# Oryza sativa OsJ_12608 (Cytochrome b5 heme-binding domain-containing protein)

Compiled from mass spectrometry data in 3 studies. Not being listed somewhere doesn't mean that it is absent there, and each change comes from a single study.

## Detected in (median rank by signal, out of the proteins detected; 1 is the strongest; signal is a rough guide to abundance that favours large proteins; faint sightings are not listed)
- seed; no. 3400 of 6000 (1 study)
- leaf; no. 5400 of 8900 (2 studies, 5100 to 5700)

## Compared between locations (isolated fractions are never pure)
- seed vs leaf — Oryza sativa — 1.9x higher (n=3)